## Proteus mirabilis aroQ 3-dehydroquinate dehydratase

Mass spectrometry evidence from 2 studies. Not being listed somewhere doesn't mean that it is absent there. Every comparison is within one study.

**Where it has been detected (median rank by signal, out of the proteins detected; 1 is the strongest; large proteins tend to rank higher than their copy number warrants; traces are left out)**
* biofilm (Proteus mirabilis with Escherichia coli): rank 1200 of 5300 (1 study)
* biofilm (Proteus mirabilis with Escherichia coli with Enterococcus faecalis): rank 1400 of 5700 (1 study)
* biofilm (Proteus mirabilis with Enterococcus faecalis): rank 1400 of 5000 (1 study)
* cultured cells: rank 960 of 1700 (1 study)